# MYRF (Myelin regulatory factor), Homo sapiens [Q9Y2G1]

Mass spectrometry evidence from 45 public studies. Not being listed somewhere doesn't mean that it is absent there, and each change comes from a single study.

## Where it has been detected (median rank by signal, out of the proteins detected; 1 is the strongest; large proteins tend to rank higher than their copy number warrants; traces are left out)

iPSC-derived retinal pigment epithelium  #1100 of 7600 (1 study)
ARPE-19 cells  #1700 of 8300 (1 study)
amniotic fluid  #890 of 1800 (1 study)
retinal pigment epithelium  #2200 of 7100 (1 study)
urine  #1600 of 2400 (2 studies, 1400 to 1700)
cholangiocytes  #3800 of 7500 (1 study)
HCT116 cells  #4900 of 11000 (1 study)
A549-ACE2 cells  #4000 of 6300 (1 study)
AsPC-1 cells  #4100 of 6700 (1 study)
Huh7 cells  #5000 of 9000 (4 studies, 4400 to 6300)
colon organoids  #4400 of 6800 (1 study)
HT-29 cells  #4400 of 6800 (1 study)
RCC4 cells  #4400 of 6300 (1 study)
Calu-3 cells  #4900 of 7400 (1 study)
Caco-2 cells  #5000 of 7400 (1 study)
Caco-2 cells (Homo sapiens with Severe acute respiratory syndrome coronavirus 2)  #5000 of 7400 (1 study)
D283 Med cells  #6000 of 9600 (1 study)
MDA-MB-468 cells  #6900 of 11000 (1 study)

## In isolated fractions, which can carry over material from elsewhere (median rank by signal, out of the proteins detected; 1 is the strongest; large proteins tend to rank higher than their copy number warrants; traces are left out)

ARPE-19 cells, extracellular vesicles  #180 of 1700 (1 study)
RL95-2 cells, extracellular vesicles  #180 of 1400 (1 study)
retinal pigment epithelium, mitochondria-enriched fraction  #760 of 4100 (1 study)
ARPE-19 cells, early endosomes  #600 of 2600 (1 study)

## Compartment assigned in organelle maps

plasma membrane (UniProt gives endoplasmic reticulum and nucleus)  U2OS cells

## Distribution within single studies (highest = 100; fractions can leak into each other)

SNU-182 cells 100, Hep3B cells 65, PH5CH hepatocytes 55, HLF cells 38, down to HuH-1 cells 2
SNU-182 cells 100, Hep3B cells 66, PH5CH cells 55, HLF cells 38, down to HuH-1 cells 2

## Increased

term vs second trimester gestation, in extracellular vesicles isolated from human amniotic fluid: 1.7-fold (n=6)
10 mM FAC vs untreated, in human Huh7 hepatoma cells: 2.2-fold (n=4)
1 mM FAC with copper vs untreated, in human Huh7 hepatoma cells: 1.5-fold (n=4)
10 mM FAC with copper vs untreated, in human Huh7 hepatoma cells: 1.9-fold (n=4)
SW620 vs SW480 cells, in human SW620 colorectal adenocarcinoma cells vs human SW480 colorectal adenocarcinoma cells: 1.7-fold (n=3)

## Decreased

A. baumannii outer membrane vesicles (100 μg/ml, 3 h) vs PBS, in human A549 lung epithelial cells: 1.8-fold (n=5)
SARS-CoV-2 infection (24 h) vs uninfected, in human A549-ACE2 cells: 1.6-fold (n=2)
SARS-CoV-2 infection (24 h) vs mock, in human Calu-3 cells: 1.3-fold (n=3)
CB039 (24 h) vs DMSO, in human HCT-116 colon cancer cells: 4.1-fold (n=4)
CB093 (24 h) vs DMSO, in human HCT-116 colon cancer cells: 2.2-fold (n=4)
auxin-induced UPF1 depletion (24 h) vs DMSO, in human HCT116 cells with auxin-inducible degron-tagged UPF1: 2.2-fold (n=4)
diclofenac vs DMSO vehicle, in human HepG2 hepatoma cells: 3.2-fold (n=3)
narciclasine (24 h) vs DMSO, in human HMC3 microglial cells: 4.8-fold (n=3)
MERS-CoV infection (24 h) vs mock, in human Huh7 hepatoma cells: 1.5-fold (n=3)
replicative senescent vs proliferative, in NP-40-insoluble fraction of human IMR90 lung fibroblasts: quantified only in Proliferative (n=4)
replicative senescent vs proliferative, both ATP-supplemented, in NP-40-insoluble fraction of human IMR90 lung fibroblasts: quantified only in Proliferative ATP (n=4)
replicative senescent vs proliferative, in total lysate of human IMR90 lung fibroblasts: quantified only in Proliferative (n=4)
replicative senescent vs proliferative cells, in human IMR90 lung fibroblasts: 1.8-fold (n=4)
replicative senescence vs proliferative, in human IMR90 lung fibroblasts: quantified only in Proliferative (n=4)
replicative senescence vs proliferative, both treated with 8 uM Bortezomib for 4 h, in human IMR90 lung fibroblasts: quantified only in Prolif. + Bortezomib (n=4)
IFN-γ (24 h) vs no IFN-γ, both with PTP4A1 siRNA, in human NCI-H1944 lung adenocarcinoma cells: 1.3-fold (n=3)
compound T (48 h) vs DMSO, in human PC3 cells: 1.9-fold (n=3)
12 h after enzymatic dissociation vs undissociated monolayer, in human induced pluripotent stem cell-derived retinal pigment epithelium monolayers: 1.8-fold (n=3)
48 h after enzymatic dissociation vs undissociated monolayer, in human induced pluripotent stem cell-derived retinal pigment epithelium monolayers: 1.7-fold (n=3)

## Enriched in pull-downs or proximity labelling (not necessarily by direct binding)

HA-SARS-CoV-2 ORF3 pull-down vs control pull-down, in anti-HA pull-downs from human A549 cells expressing HA-tagged viral proteins: 8.6-fold (n=4)
TMEM98-BirA* pull-down vs BirA* alone, in streptavidin pull-downs of biotinylated proteins from human ARPE-19 cells stably expressing BirA* fusions: quantified only in TMEM98-BirA* (n=3)
StcE E447D pull-down vs unenriched lysate, in StcE E447D mucin pull-downs from human Capan-2 pancreatic cancer cell lysate vs human Capan-2 pancreatic cancer cell lysate: 3100-fold (n=3)
biotinylated glycoproteins vs non-biotinylated background, TECPR2 mutant cells, in cell surface of human 293T cells: quantified only in MUT surface (n=4)
wild-type envelope pull-down vs control pull-down, in anti-FLAG pull-downs from human Huh7 cells expressing FLAG-tagged dengue virus envelope protein: quantified only in Huh7 WT E (n=3)
E273T envelope pull-down vs control pull-down, in anti-FLAG pull-downs from human Huh7 cells expressing FLAG-tagged dengue virus envelope protein: quantified only in Huh7 E273T (n=3)

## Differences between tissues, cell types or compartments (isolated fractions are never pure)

P1 subpopulation vs unfractionated bulk sEVs, in Homo sapiens cardiac progenitor cells extracellular vesicles: 1.6-fold higher (n=4)
HepG2 cells vs PH5CH hepatocytes, in Homo sapiens: 5.5-fold lower (n=3)

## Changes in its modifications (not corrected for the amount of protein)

K749 ubiquitination (GlyGly-lysine) (Q9Y2G1): TRAF7 knockdown vs GFP shRNA control, in human meningeal cells derived from primary cells, cultured in vitro: 2.1-fold higher (n=3)
S148 phosphorylation (Q9Y2G1): cisplatin for 24 h vs untreated, V5-CT45 cells, in human OVCAR5 ovarian cancer cells: 1.9-fold higher (n=4)
S261 phosphorylation (Q9Y2G1): 10% serum (10 min) vs untreated, in human ML-1 cells: 19-fold lower (n=4)
S294 phosphorylation (Q9Y2G1): DYRK1A(WT)-SFB overexpression vs parental, in human RPE-1 retinal pigment epithelial cells: 2.2-fold higher (n=4)
S294 phosphorylation (Q9Y2G1): kinase-dead DYRK1A(K188R)-SFB vs wild-type DYRK1A-SFB overexpression, in human RPE-1 retinal pigment epithelial cells: 4.8-fold lower (n=4)
S717 phosphorylation (Q9Y2G1): cisplatin for 24 h vs untreated, V5 control cells, in human OVCAR5 ovarian cancer cells: 2.6-fold higher (n=4)
S717 phosphorylation (Q9Y2G1): cisplatin for 24 h vs untreated, V5-CT45 cells, in human OVCAR5 ovarian cancer cells: 2.4-fold higher (n=4)
S720 phosphorylation (Q9Y2G1): cisplatin for 24 h vs untreated, V5-CT45 cells, in human OVCAR5 ovarian cancer cells: 1.7-fold higher (n=4)
T162 phosphorylation (Q9Y2G1): 10% serum (10 min) vs untreated, in human ML-1 cells: 3.7-fold lower (n=4)
T718 phosphorylation (Q9Y2G1): cisplatin for 24 h vs untreated, V5 control cells, in human OVCAR5 ovarian cancer cells: 2.4-fold higher (n=4)
T718 phosphorylation (Q9Y2G1): cisplatin for 24 h vs untreated, V5-CT45 cells, in human OVCAR5 ovarian cancer cells: 2.3-fold higher (n=4)